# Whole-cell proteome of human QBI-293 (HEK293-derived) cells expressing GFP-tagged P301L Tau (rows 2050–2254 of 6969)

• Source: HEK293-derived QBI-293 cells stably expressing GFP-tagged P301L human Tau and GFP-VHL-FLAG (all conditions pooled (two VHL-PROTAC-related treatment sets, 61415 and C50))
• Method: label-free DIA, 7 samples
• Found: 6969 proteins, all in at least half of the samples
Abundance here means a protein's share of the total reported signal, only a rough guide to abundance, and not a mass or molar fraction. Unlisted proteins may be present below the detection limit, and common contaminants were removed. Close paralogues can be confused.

| Gene | Accession | Name | Share (ppm) |
| --- | --- | --- | --- |
| NDUFA2 | O43678 | NADH dehydrogenase [ubiquinone] 1 alpha subcomplex subunit 2 | 61 |
| POLR2C | P19387 | DNA-directed RNA polymerase II subunit RPB3 | 61 |
| MAP2K2 | P36507 | Dual specificity mitogen-activated protein kinase kinase 2 | 61 |
| TOMM5 | Q8N4H5 | Mitochondrial import receptor subunit TOM5 homolog | 61 |
| PRP4K | Q13523 | Serine/threonine-protein kinase PRP4 homolog | 61 |
| TPD52 | P55327 | Tumor protein D52 | 61 |
| FECH | P22830 | Ferrochelatase, mitochondrial | 61 |
| DPH5 | Q9H2P9 | Diphthine methyl ester synthase | 61 |
| PAWR | Q96IZ0 | PRKC apoptosis WT1 regulator protein | 61 |
| UTP15 | Q8TED0 | U3 small nucleolar RNA-associated protein 15 homolog | 61 |
| AFDN | P55196 | Afadin | 60 |
| HSPA14 | Q0VDF9 | Heat shock 70 kDa protein 14 | 60 |
| PDCD2L | Q9BRP1 | Programmed cell death protein 2-like | 60 |
| DNAJA2 | O60884 | DnaJ homolog subfamily A member 2 | 60 |
| GEMIN4 | P57678 | Gem-associated protein 4 | 60 |
| DCAF7 | P61962 | DDB1- and CUL4-associated factor 7 | 60 |
| LSM8 | O95777 | U6 snRNA-associated Sm-like protein LSm8 | 60 |
| GSK3B | P49841 | Glycogen synthase kinase-3 beta | 60 |
| SEC63 | Q9UGP8 | Translocation protein SEC63 homolog | 60 |
| RBMS1 | P29558 | RNA-binding motif, single-stranded-interacting protein 1 | 60 |
| LARP4 | Q71RC2 | La-related protein 4 | 60 |
| P4HA1 | P13674 | Prolyl 4-hydroxylase subunit alpha-1 | 60 |
| TMEM205 | Q6UW68 | Transmembrane protein 205 | 60 |
| TRUB1 | Q8WWH5 | Pseudouridylate synthase TRUB1 | 60 |
| ZNHIT2 | Q9UHR6 | Zinc finger HIT domain-containing protein 2 | 60 |
| TARS2 | Q9BW92 | Threonine--tRNA ligase, mitochondrial | 60 |
| DCTN4 | Q9UJW0 | Dynactin subunit 4 | 60 |
| SPCS2 | Q15005 | Signal peptidase complex subunit 2 | 60 |
| FAM50A | Q14320 | Protein FAM50A | 60 |
| UBE2Z | Q9H832 | Ubiquitin-conjugating enzyme E2 Z | 60 |
| CDK5 | Q00535 | Cyclin-dependent kinase 5 | 60 |
| NUP43 | Q8NFH3 | Nucleoporin Nup43 | 60 |
| SYNE1 | Q8NF91 | Nesprin-1 | 60 |
| MRGBP | Q9NV56 | MRG/MORF4L-binding protein | 60 |
| ECH1 | Q13011 | Delta(3,5)-Delta(2,4)-dienoyl-CoA isomerase, mitochondrial | 59 |
| PDCL3 | Q9H2J4 | Phosducin-like protein 3 | 59 |
| AAMDC | Q9H7C9 | Mth938 domain-containing protein | 59 |
| MRPS15 | P82914 | Small ribosomal subunit protein uS15m | 59 |
| THOC7 | Q6I9Y2 | THO complex subunit 7 | 59 |
| PPA2 | Q9H2U2 | Inorganic pyrophosphatase 2, mitochondrial | 59 |
| NME3 | Q13232 | Nucleoside diphosphate kinase 3 | 59 |
| AAAS | Q9NRG9 | Aladin | 59 |
| SSB | P05455 | Lupus La protein | 59 |
| CNN2 | Q99439 | Calponin-2 | 59 |
| REPS1 | Q96D71 | RalBP1-associated Eps domain-containing protein 1 | 59 |
| YLPM1 | P49750 | YLP motif-containing protein 1 | 59 |
| UBA3 | Q8TBC4 | NEDD8-activating enzyme E1 catalytic subunit | 59 |
| MSI1 | O43347 | RNA-binding protein Musashi homolog 1 | 59 |
| RBX1 | P62877 | E3 ubiquitin-protein ligase RBX1 | 59 |
| PARN | O95453 | Poly(A)-specific ribonuclease PARN | 59 |
| ERC1 | Q8IUD2 | ELKS/Rab6-interacting/CAST family member 1 | 59 |
| NIF3L1 | Q9GZT8 | NIF3-like protein 1 | 59 |
| VASP | P50552 | Vasodilator-stimulated phosphoprotein | 59 |
| CASP3 | P42574 | Caspase-3 | 59 |
| VAMP3 | Q15836 | Vesicle-associated membrane protein 3 | 59 |
| CKAP2 | Q8WWK9 | Cytoskeleton-associated protein 2 | 59 |
| STRN | O43815 | Striatin | 59 |
| TMEM126A | Q9H061 | Transmembrane protein 126A | 59 |
| RNF20 | Q5VTR2 | E3 ubiquitin-protein ligase BRE1A | 59 |
| RRP15 | Q9Y3B9 | RRP15-like protein | 59 |
| GPKOW | Q92917 | G-patch domain and KOW motifs-containing protein | 59 |
| AP1M1 | Q9BXS5 | AP-1 complex subunit mu-1 | 59 |
| MRPS9 | P82933 | Small ribosomal subunit protein uS9m | 58 |
| CCDC43 | Q96MW1 | Coiled-coil domain-containing protein 43 | 58 |
| SLC4A1AP | Q9BWU0 | Kanadaptin | 58 |
| ACTC1 | P68032 | Actin, alpha cardiac muscle 1 | 58 |
| ECHDC1 | Q9NTX5 | Ethylmalonyl-CoA decarboxylase | 58 |
| NCOA5 | Q9HCD5 | Nuclear receptor coactivator 5 | 58 |
| MTA1 | Q13330 | Metastasis-associated protein MTA1 | 58 |
| CUL4B | Q13620 | Cullin-4B | 58 |
| SLC35A4 | L0R6Q1 | SLC35A4 upstream open reading frame protein | 58 |
| IPO9 | Q96P70 | Importin-9 | 58 |
| PACSIN2 | Q9UNF0 | Protein kinase C and casein kinase substrate in neurons protein 2 | 58 |
| PARVA | Q9NVD7 | Alpha-parvin | 58 |
| U2SURP | O15042 | U2 snRNP-associated SURP motif-containing protein | 58 |
| RNASEH2B | Q5TBB1 | Ribonuclease H2 subunit B | 58 |
| MRPS35 | P82673 | Small ribosomal subunit protein mS35 | 58 |
| ATP2B1 | P20020 | Plasma membrane calcium-transporting ATPase 1 | 58 |
| ENOPH1 | Q9UHY7 | Enolase-phosphatase E1 | 58 |
| EXOSC3 | Q9NQT5 | Exosome complex component RRP40 | 58 |
| PRPF38B | Q5VTL8 | Pre-mRNA-splicing factor 38B | 58 |
| SDCBP | O00560 | Syntenin-1 | 58 |
| AP2A2 | O94973 | AP-2 complex subunit alpha-2 | 58 |
| NUP35 | Q8NFH5 | Nucleoporin NUP35 | 58 |
| DNAJC10 | Q8IXB1 | DnaJ homolog subfamily C member 10 | 58 |
| FAR1 | Q8WVX9 | Fatty acyl-CoA reductase 1 | 58 |
| CD2BP2 | O95400 | CD2 antigen cytoplasmic tail-binding protein 2 | 58 |
| ARPP19 | P56211 | cAMP-regulated phosphoprotein 19 | 58 |
| MOB4 | Q9Y3A3 | MOB-like protein phocein | 58 |
| RNF40 | O75150 | E3 ubiquitin-protein ligase BRE1B | 58 |
| TLE5 | Q08117 | TLE family member 5 | 58 |
| STAT3 | P40763 | Signal transducer and activator of transcription 3 | 58 |
| PPP4R1 | Q8TF05 | Serine/threonine-protein phosphatase 4 regulatory subunit 1 | 58 |
| MKI67 | P46013 | Proliferation marker protein Ki-67 | 58 |
| SRPRB | Q9Y5M8 | Signal recognition particle receptor subunit beta | 57 |
| CD59 | P13987 | CD59 glycoprotein | 57 |
| IVD | P26440 | Isovaleryl-CoA dehydrogenase, mitochondrial | 57 |
| COPS7B | Q9H9Q2 | COP9 signalosome complex subunit 7b | 57 |
| TUBB2B | Q9BVA1 | Tubulin beta-2B chain | 57 |
| PRKAA1 | Q13131 | 5'-AMP-activated protein kinase catalytic subunit alpha-1 | 57 |
| DHODH | Q02127 | Dihydroorotate dehydrogenase (quinone), mitochondrial | 57 |
| ALDH16A1 | Q8IZ83 | Aldehyde dehydrogenase family 16 member A1 | 57 |
| AFG3L2 | Q9Y4W6 | Mitochondrial inner membrane m-AAA protease component AFG3L2 | 57 |
| NXN | Q6DKJ4 | Nucleoredoxin | 57 |
| EMC2 | Q15006 | ER membrane protein complex subunit 2 | 57 |
| WRNIP1 | Q96S55 | ATPase WRNIP1 | 57 |
| THOC2 | Q8NI27 | THO complex subunit 2 | 57 |
| HMGB3 | O15347 | High mobility group protein B3 | 57 |
| STX12 | Q86Y82 | Syntaxin-12 | 57 |
| DHX16 | O60231 | Pre-mRNA-splicing factor ATP-dependent RNA helicase DHX16 | 57 |
| POLR2I | P36954 | DNA-directed RNA polymerase II subunit RPB9 | 57 |
| SQSTM1 | Q13501 | Sequestosome-1 | 57 |
| TTC4 | O95801 | Tetratricopeptide repeat protein 4 | 57 |
| ELP4 | Q96EB1 | Elongator complex protein 4 | 57 |
| MRPL4 | Q9BYD3 | Large ribosomal subunit protein uL4m | 57 |
| ABCB7 | O75027 | Iron-sulfur clusters transporter ABCB7, mitochondrial | 57 |
| CRTAP | O75718 | Cartilage-associated protein | 57 |
| AKAP8L | Q9ULX6 | A-kinase anchor protein 8-like | 57 |
| AKAP12 | Q02952 | A-kinase anchor protein 12 | 57 |
| MRPL37 | Q9BZE1 | Large ribosomal subunit protein mL37 | 57 |
| TOP2B | Q02880 | DNA topoisomerase 2-beta | 57 |
| PIGK | Q92643 | GPI-anchor transamidase | 57 |
| SEC24C | P53992 | Protein transport protein Sec24C | 57 |
| NIT1 | Q86X76 | Deaminated glutathione amidase | 57 |
| SUN2 | Q9UH99 | SUN domain-containing protein 2 | 56 |
| TPM1 | P09493 | Tropomyosin alpha-1 chain | 56 |
| SRP19 | P09132 | Signal recognition particle 19 kDa protein | 56 |
| NDC1 | Q9BTX1 | Nucleoporin NDC1 | 56 |
| LEMD3 | Q9Y2U8 | Inner nuclear membrane protein Man1 | 56 |
| CLPX | O76031 | ATP-dependent clpX-like chaperone, mitochondrial | 56 |
| GTF3C1 | Q12789 | General transcription factor 3C polypeptide 1 | 56 |
| CNPY3 | Q9BT09 | Protein canopy homolog 3 | 56 |
| NIPBL | Q6KC79 | Nipped-B-like protein | 56 |
| LRPAP1 | P30533 | Alpha-2-macroglobulin receptor-associated protein | 56 |
| ARFGAP2 | Q8N6H7 | ADP-ribosylation factor GTPase-activating protein 2 | 56 |
| COG2 | Q14746 | Conserved oligomeric Golgi complex subunit 2 | 56 |
| CSRP2 | Q16527 | Cysteine and glycine-rich protein 2 | 56 |
| PUM1 | Q14671 | Pumilio homolog 1 | 56 |
| MARCKSL1 | P49006 | MARCKS-related protein | 56 |
| KRR1 | Q13601 | KRR1 small subunit processome component homolog | 56 |
| DCTD | P32321 | Deoxycytidylate deaminase | 56 |
| UGDH | O60701 | UDP-glucose 6-dehydrogenase | 56 |
| NIBAN1 | Q9BZQ8 | Protein Niban 1 | 56 |
| VKORC1L1 | Q8N0U8 | Vitamin K epoxide reductase complex subunit 1-like protein 1 | 56 |
| REEP5 | Q00765 | Receptor expression-enhancing protein 5 | 56 |
| CLPB | Q9H078 | Mitochondrial disaggregase | 56 |
| SART1 | O43290 | U4/U6.U5 tri-snRNP-associated protein 1 | 56 |
| MAPT | P10636 | Microtubule-associated protein tau | 56 |
| NKRF | O15226 | NF-kappa-B-repressing factor | 56 |
| KPNA3 | O00505 | Importin subunit alpha-4 | 56 |
| ZNF638 | Q14966 | Zinc finger protein 638 | 56 |
| PBDC1 | Q9BVG4 | Protein PBDC1 | 56 |
| USP48 | Q86UV5 | Ubiquitin carboxyl-terminal hydrolase 48 | 56 |
| DIMT1 | Q9UNQ2 | Dimethyladenosine transferase | 56 |
| ARF4 | P18085 | ADP-ribosylation factor 4 | 56 |
| NELFA | Q9H3P2 | Negative elongation factor A | 56 |
| UAP1 | Q16222 | UDP-N-acetylhexosamine pyrophosphorylase | 56 |
| UBE2S | Q16763 | Ubiquitin-conjugating enzyme E2 S | 55 |
| MVD | P53602 | Diphosphomevalonate decarboxylase | 55 |
| BTAF1 | O14981 | TATA-binding protein-associated factor 172 | 55 |
| STX5 | Q13190 | Syntaxin-5 | 55 |
| MAD1L1 | Q9Y6D9 | Mitotic spindle assembly checkpoint protein MAD1 | 55 |
| HTATIP2 | Q9BUP3 | Protein HTATIP2 | 55 |
| ATG3 | Q9NT62 | Ubiquitin-like-conjugating enzyme ATG3 | 55 |
| ARF5 | P84085 | ADP-ribosylation factor 5 | 55 |
| TOLLIP | Q9H0E2 | Toll-interacting protein | 55 |
| MARCKS | P29966 | Myristoylated alanine-rich C-kinase substrate | 55 |
| TBCE | Q15813 | Tubulin-specific chaperone E | 55 |
| SMARCB1 | Q12824 | SWI/SNF-related matrix-associated actin-dependent regulator of chromatin subfamily B member 1 | 55 |
| SEC24A | O95486 | Protein transport protein Sec24A | 55 |
| LARP4B | Q92615 | La-related protein 4B | 55 |
| MRPL17 | Q9NRX2 | Large ribosomal subunit protein bL17m | 55 |
| MAP1S | Q66K74 | Microtubule-associated protein 1S | 55 |
| DNASE2 | O00115 | Deoxyribonuclease-2-alpha | 55 |
| WDR75 | Q8IWA0 | WD repeat-containing protein 75 | 55 |
| GCLC | P48506 | Glutamate--cysteine ligase catalytic subunit | 55 |
| NLN | Q9BYT8 | Neurolysin, mitochondrial | 55 |
| MAP2K3 | P46734 | Dual specificity mitogen-activated protein kinase kinase 3 | 55 |
| HGH1 | Q9BTY7 | Protein HGH1 homolog | 55 |
| FAM98A | Q8NCA5 | Protein FAM98A | 55 |
| RDH14 | Q9HBH5 | Retinol dehydrogenase 14 | 55 |
| MYH14 | Q7Z406 | Myosin-14 | 55 |
| FAHD2A | Q96GK7 | Oxaloacetate tautomerase FAHD2A, mitochondrial | 55 |
| KDM1A | O60341 | Lysine-specific histone demethylase 1A | 55 |
| RABGGTA | Q92696 | Geranylgeranyl transferase type-2 subunit alpha | 55 |
| COA3 | Q9Y2R0 | Cytochrome c oxidase assembly factor 3 homolog, mitochondrial | 55 |
| SAAL1 | Q96ER3 | Protein SAAL1 | 55 |
| SRPK1 | Q96SB4 | SRSF protein kinase 1 | 55 |
| SRPRA | P08240 | Signal recognition particle receptor subunit alpha | 55 |
| MRPL9 | Q9BYD2 | Large ribosomal subunit protein bL9m | 55 |
| BAIAP2L1 | Q9UHR4 | BAR/IMD domain-containing adapter protein 2-like 1 | 55 |
| TIAL1 | Q01085 | Nucleolysin TIAR | 54 |
| PRXL2A | Q9BRX8 | Peroxiredoxin-like 2A | 54 |
| GGCT | O75223 | Gamma-glutamylcyclotransferase | 54 |
| GBA1 | P04062 | Lysosomal acid glucosylceramidase | 54 |
| DNAJA3 | Q96EY1 | DnaJ homolog subfamily A member 3, mitochondrial | 54 |
| TMEM11 | P17152 | Transmembrane protein 11, mitochondrial | 54 |
| BICD2 | Q8TD16 | Protein bicaudal D homolog 2 | 54 |
| TST | Q16762 | Thiosulfate sulfurtransferase | 54 |
| METTL1 | Q9UBP6 | tRNA (guanine-N(7)-)-methyltransferase | 54 |
| SAMM50 | Q9Y512 | Sorting and assembly machinery component 50 homolog | 54 |
| KDM3B | Q7LBC6 | Lysine-specific demethylase 3B | 54 |
| GTF2F2 | P13984 | General transcription factor IIF subunit 2 | 54 |
| FADS2 | O95864 | Acyl-CoA 6-desaturase | 54 |
| STK25/STK26/STK24 | O00506 | Serine/threonine-protein kinase 25 | 54 |